Cldn4 (Claudin) in Rattus norvegicus [Q5XIT8]

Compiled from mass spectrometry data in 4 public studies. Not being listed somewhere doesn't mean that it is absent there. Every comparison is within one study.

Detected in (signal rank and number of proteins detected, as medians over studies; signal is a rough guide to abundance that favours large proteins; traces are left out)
prostate | no. 490 of 3900 (1 study)
submandibular gland | no. 1500 of 4700 (1 study)
cultured neuronal cells | no. 2400 of 6300 (1 study)

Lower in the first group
colonic epithelial cells isolated from male Wistar Munich rats | bile acid diet (1% w/w, 10 days) vs control diet | 1.4x (n=5)